Proteins captured by a V-ATPase-binding Sid bait versus bare resin from untreated human cultured cells [1-185 of 370]

Lysates of untreated human cultured cells were incubated with resin carrying a 'Sid' bait or with resin alone, and the bound proteins were compared. The bait appears to be derived from a Legionella effector that binds the V-ATPase, the proton pump that acidifies lysosomes and endosomes and that the study proposes recruits the autophagy protein ATG16L1 through its V1H subunit. Proteins enriched on the bait resin are expected to include the V-ATPase and its associated partners.

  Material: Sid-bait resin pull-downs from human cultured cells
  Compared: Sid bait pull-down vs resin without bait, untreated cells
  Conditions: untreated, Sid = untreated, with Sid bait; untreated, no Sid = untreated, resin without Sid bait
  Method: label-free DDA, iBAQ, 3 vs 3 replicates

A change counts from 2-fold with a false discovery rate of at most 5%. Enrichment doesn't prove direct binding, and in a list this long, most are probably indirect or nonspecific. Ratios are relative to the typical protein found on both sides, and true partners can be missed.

Of 950 proteins compared, 370 were enriched.

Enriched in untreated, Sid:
{"Gene name": "ATP6V1H", "Accession": "Q9UI12", "Fold change": "650×", "Replicates agreeing": "3/3", "q": "1e-06"}
{"Gene name": "ATP6V1G1", "Accession": "O75348", "Fold change": "310×", "Replicates agreeing": "3/3", "q": "3e-07"}
{"Gene name": "ATP6V1E1", "Accession": "P36543", "Fold change": "62×", "Replicates agreeing": "3/3", "q": "2e-07"}
{"Gene name": "DARS1", "Accession": "P14868", "Fold change": "37×", "Replicates agreeing": "3/3", "q": "4e-05"}
{"Gene name": "ATP6V0D1", "Accession": "P61421", "Fold change": "35×", "Replicates agreeing": "3/3", "q": "2e-07"}
{"Gene name": "HSPA4", "Accession": "P34932", "Fold change": "35×", "Replicates agreeing": "3/3", "q": "6e-05"}
{"Gene name": "ATP6V0A1", "Accession": "Q93050", "Fold change": "30×", "Replicates agreeing": "3/3", "q": "1e-06"}
{"Gene name": "PSMD1", "Accession": "Q99460", "Fold change": "28×", "Replicates agreeing": "3/3", "q": "4e-05"}
{"Gene name": "NCL", "Accession": "P19338", "Fold change": "27×", "Replicates agreeing": "3/3", "q": "1e-07"}
{"Gene name": "ATP6V1D", "Accession": "Q9Y5K8", "Fold change": "26×", "Replicates agreeing": "3/3", "q": "5e-07"}
{"Gene name": "TBC1D24", "Accession": "Q9ULP9", "Fold change": "25×", "Replicates agreeing": "3/3", "q": "3e-07"}
{"Gene name": "PRMT1", "Accession": "Q99873", "Fold change": "25×", "Replicates agreeing": "3/3", "q": "7e-06"}
{"Gene name": "MCM5", "Accession": "P33992", "Fold change": "23×", "Replicates agreeing": "3/3", "q": "2e-06"}
{"Gene name": "SNRPD1", "Accession": "P62314", "Fold change": "22×", "Replicates agreeing": "3/3", "q": "1e-05"}
{"Gene name": "RPL27", "Accession": "P61353", "Fold change": "22×", "Replicates agreeing": "3/3", "q": "6e-06"}
{"Gene name": "HDAC2", "Accession": "Q92769", "Fold change": "22×", "Replicates agreeing": "3/3", "q": "4e-06"}
{"Gene name": "EIF3E", "Accession": "P60228", "Fold change": "19×", "Replicates agreeing": "3/3", "q": 0.0006}
{"Gene name": "EPRS1", "Accession": "P07814", "Fold change": "19×", "Replicates agreeing": "3/3", "q": "1e-05"}
{"Gene name": "PSMC6", "Accession": "P62333", "Fold change": "18×", "Replicates agreeing": "3/3", "q": 0.0002}
{"Gene name": "IGF2BP1", "Accession": "Q9NZI8", "Fold change": "18×", "Replicates agreeing": "3/3", "q": "4e-06"}
{"Gene name": "PABPC1", "Accession": "P11940", "Fold change": "17×", "Replicates agreeing": "3/3", "q": "1e-06"}
{"Gene name": "RARS1", "Accession": "P54136", "Fold change": "17×", "Replicates agreeing": "3/3", "q": "1e-06"}
{"Gene name": "ATP6V1F", "Accession": "Q16864", "Fold change": "17×", "Replicates agreeing": "3/3", "q": "6e-06"}
{"Gene name": "PABPC4", "Accession": "Q13310", "Fold change": "17×", "Replicates agreeing": "3/3", "q": "2e-05"}
{"Gene name": "DNAJA1", "Accession": "P31689", "Fold change": "17×", "Replicates agreeing": "3/3", "q": "7e-06"}
{"Gene name": "EIF3B", "Accession": "P55884", "Fold change": "16×", "Replicates agreeing": "3/3", "q": "6e-06"}
{"Gene name": "ATP6V1A", "Accession": "P38606", "Fold change": "16×", "Replicates agreeing": "3/3", "q": "7e-08"}
{"Gene name": "GSPT1/GSPT2", "Accession": "P15170", "Fold change": "16×", "Replicates agreeing": "3/3", "q": "3e-05"}
{"Gene name": "ATP6V0D2", "Accession": "Q8N8Y2", "Fold change": "16×", "Replicates agreeing": "3/3", "q": "2e-05"}
{"Gene name": "RPS13", "Accession": "P62277", "Fold change": "15×", "Replicates agreeing": "3/3", "q": "2e-05"}
{"Gene name": "PSMD3", "Accession": "O43242", "Fold change": "15×", "Replicates agreeing": "3/3", "q": "7e-06"}
{"Gene name": "DHX15", "Accession": "O43143", "Fold change": "14×", "Replicates agreeing": "3/3", "q": "1e-06"}
{"Gene name": "RPS26/RPS26P11", "Accession": "P62854", "Fold change": "14×", "Replicates agreeing": "3/3", "q": "1e-06"}
{"Gene name": "RPL38", "Accession": "P63173", "Fold change": "14×", "Replicates agreeing": "3/3", "q": "3e-05"}
{"Gene name": "PSMA4", "Accession": "P25789", "Fold change": "14×", "Replicates agreeing": "3/3", "q": "2e-06"}
{"Gene name": "MYH10", "Accession": "P35580", "Fold change": "14×", "Replicates agreeing": "3/3", "q": "8e-07"}
{"Gene name": "RPL10A", "Accession": "P62906", "Fold change": "14×", "Replicates agreeing": "3/3", "q": "2e-07"}
{"Gene name": "ATP6V1B2", "Accession": "P21281", "Fold change": "14×", "Replicates agreeing": "3/3", "q": "1e-05"}
{"Gene name": "MYCBP", "Accession": "Q99417", "Fold change": "13×", "Replicates agreeing": "3/3", "q": "1e-06"}
{"Gene name": "PPP2R1A", "Accession": "P30153", "Fold change": "13×", "Replicates agreeing": "3/3", "q": "4e-05"}
{"Gene name": "IARS1", "Accession": "P41252", "Fold change": "13×", "Replicates agreeing": "3/3", "q": 0.001}
{"Gene name": "RPLP0/RPLP0P6", "Accession": "P05388", "Fold change": "13×", "Replicates agreeing": "3/3", "q": "3e-07"}
{"Gene name": "ILF2", "Accession": "Q12905", "Fold change": "13×", "Replicates agreeing": "3/3", "q": "8e-06"}
{"Gene name": "ATP6V1C2", "Accession": "Q8NEY4", "Fold change": "12×", "Replicates agreeing": "3/3", "q": "2e-05"}
{"Gene name": "HNRNPR", "Accession": "O43390", "Fold change": "12×", "Replicates agreeing": "3/3", "q": "2e-05"}
{"Gene name": "PTS", "Accession": "Q03393", "Fold change": "12×", "Replicates agreeing": "3/3", "q": "1e-06"}
{"Gene name": "PRPF8", "Accession": "Q6P2Q9", "Fold change": "12×", "Replicates agreeing": "3/3", "q": "8e-06"}
{"Gene name": "DYNLL1", "Accession": "P63167", "Fold change": "11×", "Replicates agreeing": "3/3", "q": "4e-06"}
{"Gene name": "ATP6V1C1", "Accession": "P21283", "Fold change": "11×", "Replicates agreeing": "3/3", "q": "9e-07"}
{"Gene name": "HNRNPD", "Accession": "Q14103", "Fold change": "11×", "Replicates agreeing": "3/3", "q": "2e-05"}
{"Gene name": "RPL22", "Accession": "P35268", "Fold change": "11×", "Replicates agreeing": "3/3", "q": "2e-05"}
{"Gene name": "RB1CC1", "Accession": "Q8TDY2", "Fold change": "11×", "Replicates agreeing": "3/3", "q": 0.0006}
{"Gene name": "PSMC4", "Accession": "P43686", "Fold change": "9.9×", "Replicates agreeing": "3/3", "q": "5e-05"}
{"Gene name": "TOP1", "Accession": "P11387", "Fold change": "9.9×", "Replicates agreeing": "3/3", "q": "9e-06"}
{"Gene name": "PRPS1", "Accession": "P60891", "Fold change": "9.8×", "Replicates agreeing": "3/3", "q": 0.002}
{"Gene name": "RPS4X", "Accession": "P62701", "Fold change": "9.4×", "Replicates agreeing": "3/3", "q": "6e-06"}
{"Gene name": "QPCT", "Accession": "Q16769", "Fold change": "9.1×", "Replicates agreeing": "3/3", "q": 0.0005}
{"Gene name": "MAP1B", "Accession": "P46821", "Fold change": "9.1×", "Replicates agreeing": "3/3", "q": "3e-06"}
{"Gene name": "HSPA8", "Accession": "P11142", "Fold change": "9.1×", "Replicates agreeing": "3/3", "q": "6e-07"}
{"Gene name": "RRBP1", "Accession": "Q9P2E9", "Fold change": "8.8×", "Replicates agreeing": "3/3", "q": "7e-05"}
{"Gene name": "MYO1B", "Accession": "O43795", "Fold change": "8.7×", "Replicates agreeing": "3/3", "q": "4e-05"}
{"Gene name": "STRAP", "Accession": "Q9Y3F4", "Fold change": "8.6×", "Replicates agreeing": "3/3", "q": "2e-05"}
{"Gene name": "EIF2S3/EIF2S3B", "Accession": "P41091", "Fold change": "8.6×", "Replicates agreeing": "3/3", "q": "3e-05"}
{"Gene name": "ATP6V1E2", "Accession": "Q96A05", "Fold change": "8.5×", "Replicates agreeing": "3/3", "q": "6e-05"}
{"Gene name": "ROCK1", "Accession": "Q13464", "Fold change": "8.4×", "Replicates agreeing": "3/3", "q": "1e-05"}
{"Gene name": "MYH14", "Accession": "Q7Z406", "Fold change": "8.4×", "Replicates agreeing": "3/3", "q": 0.0009}
{"Gene name": "NME2/NME2P1", "Accession": "P22392", "Fold change": "8.3×", "Replicates agreeing": "3/3", "q": 0.0003}
{"Gene name": "NAP1L1", "Accession": "P55209", "Fold change": "8.3×", "Replicates agreeing": "3/3", "q": 0.003}
{"Gene name": "KARS1", "Accession": "Q15046", "Fold change": "8.1×", "Replicates agreeing": "3/3", "q": 0.0001}
{"Gene name": "HSPH1", "Accession": "Q92598", "Fold change": "8.1×", "Replicates agreeing": "3/3", "q": 0.003}
{"Gene name": "TXN", "Accession": "P10599", "Fold change": "7.9×", "Replicates agreeing": "3/3", "q": 0.0001}
{"Gene name": "IVNS1ABP", "Accession": "Q9Y6Y0", "Fold change": "7.8×", "Replicates agreeing": "3/3", "q": "2e-05"}
{"Gene name": "HSPA5", "Accession": "P11021", "Fold change": "7.6×", "Replicates agreeing": "3/3", "q": "6e-06"}
{"Gene name": "DYNC1H1", "Accession": "Q14204", "Fold change": "7.5×", "Replicates agreeing": "3/3", "q": "7e-06"}
{"Gene name": "EIF3L", "Accession": "Q9Y262", "Fold change": "7.5×", "Replicates agreeing": "3/3", "q": 0.0008}
{"Gene name": "PSMC5", "Accession": "P62195", "Fold change": "7.3×", "Replicates agreeing": "3/3", "q": 0.0002}
{"Gene name": "QARS1", "Accession": "P47897", "Fold change": "7.3×", "Replicates agreeing": "3/3", "q": "5e-06"}
{"Gene name": "LARS1", "Accession": "Q9P2J5", "Fold change": "7.2×", "Replicates agreeing": "3/3", "q": 0.0001}
{"Gene name": "MYBBP1A", "Accession": "Q9BQG0", "Fold change": "7.2×", "Replicates agreeing": "3/3", "q": "3e-05"}
{"Gene name": "RBBP7", "Accession": "Q16576", "Fold change": "7.1×", "Replicates agreeing": "3/3", "q": "4e-05"}
{"Gene name": "WDR77", "Accession": "Q9BQA1", "Fold change": "7×", "Replicates agreeing": "3/3", "q": "2e-06"}
{"Gene name": "WDR1", "Accession": "O75083", "Fold change": "6.9×", "Replicates agreeing": "3/3", "q": 0.003}
{"Gene name": "RPS3", "Accession": "P23396", "Fold change": "6.9×", "Replicates agreeing": "3/3", "q": "4e-07"}
{"Gene name": "ALDH16A1", "Accession": "Q8IZ83", "Fold change": "6.7×", "Replicates agreeing": "2/2", "q": 0.0009}
{"Gene name": "CLTC", "Accession": "Q00610", "Fold change": "6.6×", "Replicates agreeing": "3/3", "q": "1e-06"}
{"Gene name": "JAK1", "Accession": "P23458", "Fold change": "6.4×", "Replicates agreeing": "3/3", "q": "2e-06"}
{"Gene name": "CCAR2", "Accession": "Q8N163", "Fold change": "6.4×", "Replicates agreeing": "3/3", "q": 0.006}
{"Gene name": "G3BP1", "Accession": "Q13283", "Fold change": "6.3×", "Replicates agreeing": "3/3", "q": "2e-05"}
{"Gene name": "PARP1", "Accession": "P09874", "Fold change": "6.2×", "Replicates agreeing": "3/3", "q": 0.001}
{"Gene name": "RBMX/RBMXL1", "Accession": "P38159", "Fold change": "6.1×", "Replicates agreeing": "3/3", "q": 0.0003}
{"Gene name": "ATP6AP1", "Accession": "Q15904", "Fold change": "5.8×", "Replicates agreeing": "3/3", "q": "4e-05"}
{"Gene name": "RPL7", "Accession": "P18124", "Fold change": "5.7×", "Replicates agreeing": "3/3", "q": "7e-06"}

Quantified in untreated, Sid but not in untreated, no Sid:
{"Gene": "WDR7", "Protein id": "Q9Y4E6", "Replicates detected": "3/3"}
{"Gene": "HNRNPUL1", "Protein id": "Q9BUJ2", "Replicates detected": "3/3"}
{"Gene": "SF3B3", "Protein id": "Q15393", "Replicates detected": "3/3"}
{"Gene": "SF3B6", "Protein id": "Q9Y3B4", "Replicates detected": "3/3"}
{"Gene": "MARS1", "Protein id": "P56192", "Replicates detected": "3/3"}
{"Gene": "NDRG1", "Protein id": "Q92597", "Replicates detected": "3/3"}
{"Gene": "EIF3F", "Protein id": "O00303", "Replicates detected": "3/3"}
{"Gene": "PSMD13", "Protein id": "Q9UNM6", "Replicates detected": "3/3"}
{"Gene": "AIMP2", "Protein id": "Q13155", "Replicates detected": "3/3"}
{"Gene": "DLAT", "Protein id": "P10515", "Replicates detected": "3/3"}
{"Gene": "ATP6V0A2", "Protein id": "Q9Y487", "Replicates detected": "3/3"}
{"Gene": "IGF2BP3", "Protein id": "O00425", "Replicates detected": "3/3"}
{"Gene": "MRPS17", "Protein id": "Q9Y2R5", "Replicates detected": "3/3"}
{"Gene": "STAU1", "Protein id": "O95793", "Replicates detected": "3/3"}
{"Gene": "PSPC1", "Protein id": "Q8WXF1", "Replicates detected": "3/3"}
{"Gene": "CHLSN", "Protein id": "Q9BRJ6", "Replicates detected": "3/3"}
{"Gene": "IGF2BP2", "Protein id": "Q9Y6M1", "Replicates detected": "3/3"}
{"Gene": "EFTUD2", "Protein id": "Q15029", "Replicates detected": "3/3"}
{"Gene": "MRPS6", "Protein id": "P82932", "Replicates detected": "3/3"}
{"Gene": "HSD17B10", "Protein id": "Q99714", "Replicates detected": "3/3"}
{"Gene": "MRPS7", "Protein id": "Q9Y2R9", "Replicates detected": "3/3"}
{"Gene": "ABCD3", "Protein id": "P28288", "Replicates detected": "3/3"}
{"Gene": "UTRN", "Protein id": "P46939", "Replicates detected": "3/3"}
{"Gene": "CSNK2A1/CSNK2A3", "Protein id": "P68400", "Replicates detected": "3/3"}
{"Gene": "DYNLT1", "Protein id": "P63172", "Replicates detected": "3/3"}
{"Gene": "H1-3", "Protein id": "P16402", "Replicates detected": "3/3"}
{"Gene": "PRKACG", "Protein id": "P22612", "Replicates detected": "3/3"}
{"Gene": "PRDX2", "Protein id": "P32119", "Replicates detected": "3/3"}
{"Gene": "DPY30", "Protein id": "Q9C005", "Replicates detected": "3/3"}
{"Gene": "PPP2R2A/PPP2R2D", "Protein id": "P63151", "Replicates detected": "3/3"}
{"Gene": "QPCTL", "Protein id": "Q9NXS2", "Replicates detected": "3/3"}
{"Gene": "CDKN2A", "Protein id": "P42771", "Replicates detected": "3/3"}
{"Gene": "PSMD12", "Protein id": "O00232", "Replicates detected": "3/3"}
{"Gene": "DYNLL2", "Protein id": "Q96FJ2", "Replicates detected": "3/3"}
{"Gene": "RFC3", "Protein id": "P40938", "Replicates detected": "3/3"}
{"Gene": "PSMA7/PSMA8", "Protein id": "O14818", "Replicates detected": "3/3"}
{"Gene": "ACOT9", "Protein id": "Q9Y305", "Replicates detected": "3/3"}
{"Gene": "H2BC21/H2BC3/H2BC17/…", "Protein id": "Q16778", "Replicates detected": "3/3"}
{"Gene": "LSM3", "Protein id": "P62310", "Replicates detected": "3/3"}
{"Gene": "PSMD14", "Protein id": "O00487", "Replicates detected": "3/3"}
{"Gene": "EXOSC2", "Protein id": "Q13868", "Replicates detected": "3/3"}
{"Gene": "EIF4E", "Protein id": "P06730", "Replicates detected": "3/3"}
{"Gene": "DYNC1LI1", "Protein id": "Q9Y6G9", "Replicates detected": "3/3"}
{"Gene": "RFC4", "Protein id": "P35249", "Replicates detected": "3/3"}
{"Gene": "RBM39", "Protein id": "Q14498", "Replicates detected": "3/3"}
{"Gene": "MRPL4", "Protein id": "Q9BYD3", "Replicates detected": "3/3"}
{"Gene": "PSMA2", "Protein id": "P25787", "Replicates detected": "3/3"}
{"Gene": "GID8", "Protein id": "Q9NWU2", "Replicates detected": "3/3"}
{"Gene": "VAPA", "Protein id": "Q9P0L0", "Replicates detected": "3/3"}
{"Gene": "PHKB", "Protein id": "Q93100", "Replicates detected": "3/3"}
{"Gene": "PRKACB", "Protein id": "P22694", "Replicates detected": "3/3"}
{"Gene": "NSUN2", "Protein id": "Q08J23", "Replicates detected": "3/3"}
{"Gene": "MRPS22", "Protein id": "P82650", "Replicates detected": "3/3"}
{"Gene": "SET/SETSIP", "Protein id": "Q01105", "Replicates detected": "3/3"}
{"Gene": "SSB", "Protein id": "P05455", "Replicates detected": "3/3"}
{"Gene": "MRPS9", "Protein id": "P82933", "Replicates detected": "3/3"}
{"Gene": "BUB3", "Protein id": "O43684", "Replicates detected": "3/3"}
{"Gene": "PSMD8", "Protein id": "P48556", "Replicates detected": "3/3"}
{"Gene": "MRPL24", "Protein id": "Q96A35", "Replicates detected": "3/3"}
{"Gene": "EXOSC7", "Protein id": "Q15024", "Replicates detected": "3/3"}
{"Gene": "PROSER1", "Protein id": "Q86XN7", "Replicates detected": "3/3"}
{"Gene": "FOXP4", "Protein id": "Q8IVH2", "Replicates detected": "3/3"}
{"Gene": "DIMT1", "Protein id": "Q9UNQ2", "Replicates detected": "3/3"}
{"Gene": "PSMB3", "Protein id": "P49720", "Replicates detected": "3/3"}
{"Gene": "GTF2I", "Protein id": "P78347", "Replicates detected": "3/3"}
{"Gene": "TMED10", "Protein id": "P49755", "Replicates detected": "3/3"}
{"Gene": "SMC2", "Protein id": "O95347", "Replicates detected": "3/3"}
{"Gene": "SNAPIN", "Protein id": "O95295", "Replicates detected": "3/3"}
{"Gene": "MRPS27", "Protein id": "Q92552", "Replicates detected": "3/3"}
{"Gene": "MRPS35", "Protein id": "P82673", "Replicates detected": "3/3"}
{"Gene": "AP2M1", "Protein id": "Q96CW1", "Replicates detected": "3/3"}
{"Gene": "AMY2A/AMY2B", "Protein id": "P04746", "Replicates detected": "3/3"}
{"Gene": "MRPL43", "Protein id": "Q8N983", "Replicates detected": "3/3"}
{"Gene": "TMA16", "Protein id": "Q96EY4", "Replicates detected": "3/3"}
{"Gene": "MRPS11", "Protein id": "P82912", "Replicates detected": "3/3"}
{"Gene": "CTSD", "Protein id": "F8WD96", "Replicates detected": "3/3"}
{"Gene": "USP7", "Protein id": "Q93009", "Replicates detected": "3/3"}
{"Gene": "RTRAF", "Protein id": "Q9Y224", "Replicates detected": "3/3"}
{"Gene": "EIF2S2", "Protein id": "P20042", "Replicates detected": "3/3"}
{"Gene": "MRPS18B", "Protein id": "Q9Y676", "Replicates detected": "3/3"}
{"Gene": "DNAJA2", "Protein id": "O60884", "Replicates detected": "3/3"}
{"Gene": "DSTN", "Protein id": "P60981", "Replicates detected": "3/3"}
{"Gene": "FBXW5", "Protein id": "Q969U6", "Replicates detected": "3/3"}
{"Gene": "PFDN6", "Protein id": "O15212", "Replicates detected": "3/3"}
{"Gene": "RIOX2", "Protein id": "Q8IUF8", "Replicates detected": "3/3"}
{"Gene": "HADHA", "Protein id": "P40939", "Replicates detected": "3/3"}
{"Gene": "COPE", "Protein id": "O14579", "Replicates detected": "3/3"}
{"Gene": "TRIM25", "Protein id": "Q14258", "Replicates detected": "3/3"}
{"Gene": "PTCD3", "Protein id": "Q96EY7", "Replicates detected": "3/3"}
{"Gene": "PHKA1", "Protein id": "P46020", "Replicates detected": "3/3"}
{"Gene": "WDR26", "Protein id": "Q9H7D7", "Replicates detected": "3/3"}
{"Gene": "GPRC5A", "Protein id": "Q8NFJ5", "Replicates detected": "3/3"}
{"Gene": "MRPL3", "Protein id": "P09001", "Replicates detected": "3/3"}

Subunits of both the peripheral V1 sector (H, G1, E1, D, F, A) and the membrane V0 sector (a1, a2, d1, d2) are among the most enriched proteins, consistent with capture of assembled pumps. WDR7, a component of the rabconnectin-3 complex that regulates V-ATPase assembly, and TBC1D24 are also enriched. Many abundant cytosolic proteins such as tRNA synthetases, translation initiation factors and proteasome subunits are enriched as well and are likely to include nonspecific binders to the bait resin.